Tocopherol acetate

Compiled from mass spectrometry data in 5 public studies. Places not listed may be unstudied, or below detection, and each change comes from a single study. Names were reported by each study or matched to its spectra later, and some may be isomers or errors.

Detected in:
• feces (Felis catus)	1 study
• feces (Homo sapiens)	1 study
• cecal contents (Mus musculus with Clostridium sporogenes)	1 study
• feces (Mus musculus with Clostridium sporogenes)	1 study
• blood serum (Mus musculus)	1 study
• urine (Mus musculus)	1 study
• cecal contents (Mus musculus with Bacteroides thetaiotaomicron with Clostridium sporogenes with Escherichia coli)	1 study
• cecal contents (Mus musculus with Bacteroides thetaiotaomicron with Clostridium sporogenes with Escherichia coli with Clostridioides difficile)	1 study
• feces (microbial community with Canis lupus familiaris)	1 study

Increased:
• fldC mutant vs wild-type Clostridium sporogenes colonization [serum of germ-free Swiss Webster mice mono-colonized with Clostridium sporogenes]: 2.5× (n=5)